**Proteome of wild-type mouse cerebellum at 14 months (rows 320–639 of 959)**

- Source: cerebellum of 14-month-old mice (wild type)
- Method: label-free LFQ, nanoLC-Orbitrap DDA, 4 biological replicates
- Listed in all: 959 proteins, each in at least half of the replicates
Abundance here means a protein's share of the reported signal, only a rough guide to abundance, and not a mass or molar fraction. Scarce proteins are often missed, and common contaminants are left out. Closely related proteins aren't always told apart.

Gene name	Description	Share (%)
Tubb2a	Tubulin beta-2A chain	0.042
Pura	Transcriptional activator protein Pur-alpha	0.042
Ppp3r1	Calcineurin subunit B type 1	0.041
Prdx3	Thioredoxin-dependent peroxide reductase, mitochondrial	0.041
Ptprz1	Receptor-type tyrosine-protein phosphatase zeta	0.04
Ndufs2	NADH dehydrogenase [ubiquinone] iron-sulfur protein 2, mitochondrial	0.04
Aldh1l1	Cytosolic 10-formyltetrahydrofolate dehydrogenase	0.04
Fus	RNA-binding protein FUS	0.04
Tcp1	T-complex protein 1 subunit alpha	0.039
Gnaq	Guanine nucleotide-binding protein G(q) subunit alpha	0.039
Lmna	Prelamin-A/C	0.038
Pcbp2	Poly(rC)-binding protein 2	0.038
Canx	Calnexin	0.038
Pea15	Astrocytic phosphoprotein PEA-15	0.038
Idh3g	Isocitrate dehydrogenase [NAD] subunit gamma 1, mitochondrial	0.038
Actr3	Actin-related protein 3	0.038
Napb	Beta-soluble NSF attachment protein	0.038
Septin8	Septin-8	0.038
Cltb	Clathrin light chain B	0.037
Tppp	Tubulin polymerization-promoting protein	0.037
Dhx9	ATP-dependent RNA helicase A	0.037
Eif4a2	Eukaryotic initiation factor 4A-II	0.037
Rab2a/Rab2b	Ras-related protein Rab-2A	0.037
Ppp1cb	Serine/threonine-protein phosphatase PP1-beta catalytic subunit	0.037
Ak1	Adenylate kinase isoenzyme 1	0.037
Ndufv2	NADH dehydrogenase [ubiquinone] flavoprotein 2, mitochondrial	0.037
Hnrnpa1	Heterogeneous nuclear ribonucleoprotein A1	0.036
Hp1bp3	Heterochromatin protein 1-binding protein 3	0.036
Aldh1a1	Aldehyde dehydrogenase 1A1	0.036
Atp2b3	Calcium-transporting ATPase	0.036
Phyhip	Phytanoyl-CoA hydroxylase-interacting protein	0.036
Hapln1	Hyaluronan and proteoglycan link protein 1	0.036
Otub1	Ubiquitin thioesterase OTUB1	0.035
Hdgfl3	Hepatoma-derived growth factor-related protein 3	0.035
Cand1	Cullin-associated NEDD8-dissociated protein 1	0.035
Pc	Pyruvate carboxylase, mitochondrial	0.035
Hnrnpm	Heterogeneous nuclear ribonucleoprotein M	0.035
Npm1	Nucleophosmin	0.035
Ndufs4	NADH dehydrogenase [ubiquinone] iron-sulfur protein 4, mitochondrial	0.035
Fabp3	Fatty acid-binding protein, heart	0.035
Npepps	Puromycin-sensitive aminopeptidase	0.035
Acadl	Long-chain specific acyl-CoA dehydrogenase, mitochondrial	0.034
Ctsd	Cathepsin D	0.034
Ap2a1	AP-2 complex subunit alpha-1	0.034
Septin3	Neuronal-specific septin-3	0.034
Ank1	Ankyrin-1	0.034
Cap1	Adenylyl cyclase-associated protein 1	0.034
St13	Hsc70-interacting protein	0.033
Mapre3	Microtubule-associated protein RP/EB family member 3	0.033
Pgm1	Phosphoglucomutase-1	0.033
Aldh6a1	Methylmalonate-semialdehyde/malonate-semialdehyde dehydrogenase [acylating], mitochondrial	0.033
Atp5me	ATP synthase F(0) complex subunit e, mitochondrial	0.033
Ppp1r1b	Protein phosphatase 1 regulatory subunit 1B	0.033
Lasp1	LIM and SH3 domain protein 1	0.033
H1-1	Histone H1.1	0.033
Ndufa12	NADH dehydrogenase [ubiquinone] 1 alpha subcomplex subunit 12	0.032
Rab7a	Ras-related protein Rab-7a	0.032
Eif5a	Eukaryotic translation initiation factor 5A-1	0.031
Tf	Serotransferrin	0.031
Impa1	Inositol monophosphatase 1	0.031
Cadps	Calcium-dependent secretion activator 1	0.031
Pcbp1	Poly(rC)-binding protein 1	0.031
Atp5mf	ATP synthase F(0) complex subunit f, mitochondrial	0.031
Pygm	Glycogen phosphorylase, muscle form	0.031
Rhoa/Rhoc	Transforming protein RhoA	0.031
Ntm	Neurotrimin	0.031
Dctn2	Dynactin subunit 2	0.031
Wdr1	WD repeat-containing protein 1	0.03
Atp6v1g2	V-type proton ATPase subunit G 2	0.03
Aldh2	Aldehyde dehydrogenase, mitochondrial	0.03
Tceal5	Transcription elongation factor A protein-like 5	0.03
Cox7a2	Cytochrome c oxidase subunit 7A2, mitochondrial	0.03
Capza2	F-actin-capping protein subunit alpha-2	0.029
Rbm3	RNA-binding protein 3	0.029
Lin7a	Protein lin-7 homolog A	0.029
Eef1b	Elongation factor 1-beta	0.029
Ndufb10	NADH dehydrogenase [ubiquinone] 1 beta subcomplex subunit 10	0.029
Eef1g	Elongation factor 1-gamma	0.029
Slc25a11	Mitochondrial 2-oxoglutarate/malate carrier protein	0.029
Pclo	Protein piccolo	0.029
Cct2	T-complex protein 1 subunit beta	0.029
Slc3a2	Amino acid transporter heavy chain SLC3A2	0.029
Hapln2	Hyaluronan and proteoglycan link protein 2	0.029
Pdxk	Pyridoxal kinase	0.029
Eif4h	Eukaryotic translation initiation factor 4H	0.029
Echs1	Enoyl-CoA hydratase, mitochondrial	0.029
Mtch2	Mitochondrial carrier homolog 2	0.029
Pitpna	Phosphatidylinositol transfer protein alpha isoform	0.028
Tmpo	Lamina-associated polypeptide 2, isoforms beta/delta/epsilon/gamma	0.028
Cct8	T-complex protein 1 subunit theta	0.028
Mapk1	Mitogen-activated protein kinase 1	0.028
Hspa12a	Heat shock 70 kDa protein 12A	0.028
Cbr1	Carbonyl reductase [NADPH] 1	0.028
Khsrp	Far upstream element-binding protein 2	0.028
Fabp5	Fatty acid-binding protein 5	0.028
Septin6	Septin-6	0.028
Hmga1	High mobility group protein HMG-I/HMG-Y	0.028
Myl12b/Myl9	Myosin regulatory light chain 12B	0.028
Cox6a1	Cytochrome c oxidase subunit 6A1, mitochondrial	0.027
Phgdh	D-3-phosphoglycerate dehydrogenase	0.027
Atp5mg	ATP synthase F(0) complex subunit g, mitochondrial	0.027
Nipsnap2	Protein NipSnap homolog 2	0.027
Adh5	Alcohol dehydrogenase class-3	0.027
Uqcr10	Cytochrome b-c1 complex subunit 9	0.027
Myef2	Myelin expression factor 2	0.026
Hnrnpr	Heterogeneous nuclear ribonucleoprotein Q	0.026
Napg	Gamma-soluble NSF attachment protein	0.026
Msn	Moesin	0.026
Atp6v1d	V-type proton ATPase subunit D	0.026
Grid2	Glutamate receptor ionotropic, delta-2	0.026
Hsp90b1	Endoplasmin	0.026
Ppp2ca/Ppp2cb	Serine/threonine-protein phosphatase 2A catalytic subunit alpha isoform	0.026
Tpm1	Tropomyosin alpha-1 chain	0.026
Pdxp	Chronophin	0.026
Capzb	F-actin-capping protein subunit beta	0.026
Rap1a	Ras-related protein Rap-1A	0.026
Dnm1l	Dynamin-1-like protein	0.025
Rpsa	Small ribosomal subunit protein uS2	0.025
Uqcrh	Cytochrome b-c1 complex subunit 6, mitochondrial	0.025
Srsf2	Serine/arginine-rich splicing factor 2	0.025
Tardbp	TAR DNA-binding protein 43	0.025
Sdhb	Succinate dehydrogenase [ubiquinone] iron-sulfur subunit, mitochondrial	0.025
Atp1b3	Sodium/potassium-transporting ATPase subunit beta-3	0.025
Cd81	CD81 antigen	0.025
Gnb5	Guanine nucleotide-binding protein subunit beta-5	0.025
Rps3	Small ribosomal subunit protein uS3	0.025
Ndufs5	NADH dehydrogenase [ubiquinone] iron-sulfur protein 5	0.025
Plec	Plectin	0.025
Uqcrq	Cytochrome b-c1 complex subunit 8	0.025
Cttn	Src substrate cortactin	0.025
Tmod2	Tropomodulin-2	0.025
Rplp2	Large ribosomal subunit protein P2	0.024
Rab14	Ras-related protein Rab-14	0.024
Psd3	PH and SEC7 domain-containing protein 3	0.024
Srsf7	Serine/arginine-rich splicing factor 7	0.024
Pabpc1	Polyadenylate-binding protein 1	0.024
Ctbp1	C-terminal-binding protein 1	0.024
Acsbg1	Long-chain-fatty-acid--CoA ligase ACSBG1	0.023
Ablim1	Actin-binding LIM protein 1	0.023
Prrt2	Proline-rich transmembrane protein 2	0.023
Coro1c	Coronin-1C	0.023
Gng2	Guanine nucleotide-binding protein G(I)/G(S)/G(O) subunit gamma-2	0.023
Mpp2	MAGUK p55 subfamily member 2	0.023
Srsf1	Serine/arginine-rich splicing factor 1	0.023
Lxn	Latexin	0.023
Phb1	Prohibitin 1	0.023
Cct5	T-complex protein 1 subunit epsilon	0.023
Atox1	Copper transport protein ATOX1	0.023
Atp5mk	ATP synthase F(0) complex subunit k, mitochondrial	0.023
Ndufa9	NADH dehydrogenase [ubiquinone] 1 alpha subcomplex subunit 9, mitochondrial	0.023
Phb2	Prohibitin-2	0.022
Letm1	Mitochondrial proton/calcium exchanger protein	0.022
Aqp4	Aquaporin-4	0.022
Txn	Thioredoxin	0.022
Hadhb	Trifunctional enzyme subunit beta, mitochondrial	0.022
Arpc3	Actin-related protein 2/3 complex subunit 3	0.022
Esd	S-formylglutathione hydrolase	0.022
Atp6v1c1	V-type proton ATPase subunit C 1	0.022
Kgd4	Alpha-ketoglutarate dehydrogenase component 4	0.022
Cdc42	Cell division control protein 42 homolog	0.022
Tppp3	Tubulin polymerization-promoting protein family member 3	0.022
Lsamp	Limbic system-associated membrane protein	0.022
Rab3d	Ras-related protein Rab-3D	0.021
Psat1	Phosphoserine aminotransferase	0.021
Rbmx/Rbmxl1	RNA-binding motif protein, X chromosome	0.021
Septin4	Septin-4	0.021
Pdhx	Pyruvate dehydrogenase protein X component, mitochondrial	0.021
Rala/Ralb	Ras-related protein Ral-A	0.021
Hadha	Trifunctional enzyme subunit alpha, mitochondrial	0.021
Cct3	T-complex protein 1 subunit gamma	0.021
Bcas1	Breast carcinoma-amplified sequence 1 homolog	0.021
Sv2a	Synaptic vesicle glycoprotein 2A	0.021
Camk4	Calcium/calmodulin-dependent protein kinase type IV	0.021
Pfkp	ATP-dependent 6-phosphofructokinase, platelet type	0.021
Gap43	Neuromodulin	0.021
Palm	Paralemmin-1	0.021
Epb41l1	Band 4.1-like protein 1	0.021
Stmn1/Stmn2	Stathmin	0.02
Rab11b/Rab11a	Ras-related protein Rab-11B	0.02
Dlg2	Disks large homolog 2	0.02
Omg	Oligodendrocyte-myelin glycoprotein	0.02
Arpc1a	Actin-related protein 2/3 complex subunit 1A	0.02
Basp1	Brain acid soluble protein 1	0.02
Ndufa13	NADH dehydrogenase [ubiquinone] 1 alpha subcomplex subunit 13	0.02
Pfn2	Profilin-2	0.02
Tst	Thiosulfate sulfurtransferase	0.02
Ndufa2	NADH dehydrogenase [ubiquinone] 1 alpha subcomplex subunit 2	0.02
Hnrnpab	Heterogeneous nuclear ribonucleoprotein A/B	0.019
Ehd1	EH domain-containing protein 1	0.019
Gja1	Gap junction alpha-1 protein	0.019
Kctd12	BTB/POZ domain-containing protein KCTD12	0.019
Vapa	Vesicle-associated membrane protein-associated protein A	0.019
Nipsnap1	Protein NipSnap homolog 1	0.019
Clta	Clathrin light chain A	0.019
Hdgf	Hepatoma-derived growth factor	0.019
Arpc4	Actin-related protein 2/3 complex subunit 4	0.019
Ap1b1	AP-1 complex subunit beta-1	0.019
Pafah1b2	Platelet-activating factor acetylhydrolase IB subunit alpha2	0.019
Hagh	Hydroxyacylglutathione hydrolase, mitochondrial	0.019
Elavl1	ELAV-like protein 1	0.019
Rbm14	RNA-binding protein 14	0.018
Gltp	Glycolipid transfer protein	0.018
Actr1b	Beta-centractin	0.018
Apoa1	Apolipoprotein A-I	0.018
Cyfip2	Cytoplasmic FMR1-interacting protein 2	0.018
Pak1	Serine/threonine-protein kinase PAK 1	0.018
Ndufa6	NADH dehydrogenase [ubiquinone] 1 alpha subcomplex subunit 6	0.018
S100a1	Protein S100-A1	0.018
Dnajc5	DnaJ homolog subfamily C member 5	0.018
Ndufa5	NADH dehydrogenase [ubiquinone] 1 alpha subcomplex subunit 5	0.018
Ppib	Peptidyl-prolyl cis-trans isomerase B	0.018
Cct6a	T-complex protein 1 subunit zeta	0.018
Lgals1	Galectin-1	0.017
Arpc2	Actin-related protein 2/3 complex subunit 2	0.017
Plcb4	Phosphoinositide phospholipase C	0.017
Erp29	Endoplasmic reticulum resident protein 29	0.017
Dnm3	Dynamin-3	0.017
Cct4	T-complex protein 1 subunit delta	0.017
Pafah1b1	Platelet-activating factor acetylhydrolase IB subunit beta	0.017
Pcmt1	Protein-L-isoaspartate(D-aspartate) O-methyltransferase	0.017
Bsg	Basigin	0.017
Psma5	Proteasome subunit alpha type-5	0.017
Macroh2a2	Core histone macro-H2A.2	0.017
Camk2a	Calcium/calmodulin-dependent protein kinase type II subunit alpha	0.017
Add3	Gamma-adducin	0.017
Hibadh	3-hydroxyisobutyrate dehydrogenase, mitochondrial	0.017
Hnrnpul2	Heterogeneous nuclear ribonucleoprotein U-like protein 2	0.017
Oxr1	Oxidation resistance protein 1	0.016
Usp5	Ubiquitin carboxyl-terminal hydrolase 5	0.016
Acyp1	Acylphosphatase-1	0.016
Set	Protein SET	0.016
Camk2d	Calcium/calmodulin-dependent protein kinase type II subunit delta	0.016
Sh3glb2	Endophilin-B2	0.016
Cct7	T-complex protein 1 subunit eta	0.016
Hepacam	Hepatic and glial cell adhesion molecule	0.016
Phyhipl	Phytanoyl-CoA hydroxylase-interacting protein-like	0.016
Atp6v1f	V-type proton ATPase subunit F	0.016
Atp6v1h	V-type proton ATPase subunit H	0.016
Sars1	Serine--tRNA ligase, cytoplasmic	0.016
Hnrnpdl	Heterogeneous nuclear ribonucleoprotein D-like	0.016
Rps12	Small ribosomal subunit protein eS12	0.016
Cyb5b	Cytochrome b5 type B	0.016
Cadm4	Cell adhesion molecule 4	0.016
Cnrip1	CB1 cannabinoid receptor-interacting protein 1	0.015
Ahcy	Adenosylhomocysteinase	0.015
Ndufb8	NADH dehydrogenase [ubiquinone] 1 beta subcomplex subunit 8, mitochondrial	0.015
Necap1	Adaptin ear-binding coat-associated protein 1	0.015
Nsfl1c	NSFL1 cofactor p47	0.015
Timm9	Mitochondrial import inner membrane translocase subunit Tim9	0.015
Slc25a22	Mitochondrial glutamate carrier 1	0.015
Inpp5a	Inositol polyphosphate-5-phosphatase A	0.015
Mapre2	Microtubule-associated protein RP/EB family member 2	0.015
P4hb	Protein disulfide-isomerase	0.015
Tpt1	Translationally-controlled tumor protein	0.015
Rap1gds1	Rap1 GTPase-GDP dissociation stimulator 1	0.015
Actr2	Actin-related protein 2	0.015
Mobp	Myelin-associated oligodendrocyte basic protein	0.015
Bpnt1	3'(2'),5'-bisphosphate nucleotidase 1	0.015
Ube2l3	Ubiquitin-conjugating enzyme E2 L3	0.014
Chchd3	MICOS complex subunit Mic19	0.014
Tubb6	Tubulin beta-6 chain	0.014
Psma7/Psma8	Proteasome subunit alpha type-7	0.014
Hdhd2	Haloacid dehalogenase-like hydrolase domain-containing protein 2	0.013
Idh2	Isocitrate dehydrogenase [NADP], mitochondrial	0.013
Fscn1	Fascin	0.013
Eef1d	Elongation factor 1-delta	0.013
Atp5if1	ATPase inhibitor, mitochondrial	0.013
Adk	Adenosine kinase	0.013
Scamp1	Secretory carrier-associated membrane protein 1	0.013
Naxe	NAD(P)H-hydrate epimerase	0.013
Cenpv	Centromere protein V	0.013
Acsl6	Long-chain-fatty-acid--CoA ligase 6	0.013
Psma6	Proteasome subunit alpha type-6	0.013
Dars1	Aspartate--tRNA ligase, cytoplasmic	0.013
Apoe	Apolipoprotein E	0.013
Cap2	Adenylyl cyclase-associated protein 2	0.013
Dpysl5	Dihydropyrimidinase-related protein 5	0.013
Ak4	Adenylate kinase 4, mitochondrial	0.013
Cfl2	Cofilin-2	0.013
Ahcyl2	Putative adenosylhomocysteinase 3	0.013
Gstm5	Glutathione S-transferase Mu 5	0.013
Ermn	Ermin	0.013
Rab5a	Ras-related protein Rab-5A	0.013
Spr	Sepiapterin reductase	0.013
Aldh7a1	Alpha-aminoadipic semialdehyde dehydrogenase	0.013
Acaa2	3-ketoacyl-CoA thiolase, mitochondrial	0.013
Rpl3	Large ribosomal subunit protein uL3	0.013
Banf1	Barrier-to-autointegration factor	0.012
Cndp2	Cytosolic non-specific dipeptidase	0.012
Eci1	Enoyl-CoA delta isomerase 1, mitochondrial	0.012
Vat1	Synaptic vesicle membrane protein VAT-1 homolog	0.012
Cntnap1	Contactin-associated protein 1	0.012
Trim28	Transcription intermediary factor 1-beta	0.012
Bdh1	D-beta-hydroxybutyrate dehydrogenase, mitochondrial	0.012
Rpl7a	Large ribosomal subunit protein eL8	0.012
Shank1	SH3 and multiple ankyrin repeat domains protein 1	0.012
Ndufb7	NADH dehydrogenase [ubiquinone] 1 beta subcomplex subunit 7	0.012
Akr1b1	Aldo-keto reductase family 1 member B1	0.012
Rps3a	Small ribosomal subunit protein eS1	0.012
Sptb	Spectrin beta chain, erythrocytic	0.012
Gsta4	Glutathione S-transferase A4	0.012
Capn2	Calpain-2 catalytic subunit	0.012
Fkbp4	Peptidyl-prolyl cis-trans isomerase FKBP4	0.012
Ppp1r7	Protein phosphatase 1 regulatory subunit 7	0.012
Cmpk1	UMP-CMP kinase	0.012
Ctsb	Cathepsin B	0.012
Ndrg3	Protein NDRG3	0.012
Tomm70	Mitochondrial import receptor subunit TOM70	0.012
Ppa2	Inorganic pyrophosphatase 2, mitochondrial	0.011
Timm8a1	Mitochondrial import inner membrane translocase subunit Tim8 A	0.011
Cplx1	Complexin-1	0.011
Ndufs7	NADH dehydrogenase [ubiquinone] iron-sulfur protein 7, mitochondrial	0.011
Ap2s1	AP-2 complex subunit sigma	0.011
Srcin1	SRC kinase signaling inhibitor 1	0.011
Ivd	Isovaleryl-CoA dehydrogenase, mitochondrial	0.011
Dnajc6	Auxilin	0.011
Hras	GTPase HRas	0.011
Napa	Alpha-soluble NSF attachment protein	0.011
Rpl18	Large ribosomal subunit protein eL18	0.011
Negr1	Neuronal growth regulator 1	0.011